Staphylococcus aureus SAOUHSC_01799 Sensor protein kinase WalK

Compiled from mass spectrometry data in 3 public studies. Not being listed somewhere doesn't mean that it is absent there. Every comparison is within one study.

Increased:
A549 cell infection environment vs TSB medium, in ciprofloxacin-sensitive Staphylococcus aureus (strain NCTC 8325 background): 2.8x (n=3)
ciprofloxacin-resistant vs ciprofloxacin-sensitive strain, both in TSB medium, in ciprofloxacin-resistant Staphylococcus aureus (strain NCTC 8325 background) vs ciprofloxacin-sensitive Staphylococcus aureus (strain NCTC 8325 background): 4.1x (n=3)

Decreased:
A549 cell infection environment vs TSB medium, in ciprofloxacin-resistant Staphylococcus aureus (strain NCTC 8325 background): 2.8x (n=3)
monensin-resistant mutant 2 vs susceptible parent strain, in Staphylococcus aureus USA300 JE2 strains grown in Mueller-Hinton broth: 1.7x (n=2)
monensin-resistant mutant 4 vs susceptible parent strain, in Staphylococcus aureus USA300 JE2 strains grown in Mueller-Hinton broth: 1.6x (n=2)
3.13 µM I16 vs DMSO, stationary phase, in Staphylococcus aureus NCTC 8325 cultures in stationary growth phase: quantified only in DMSO stationary (n=3)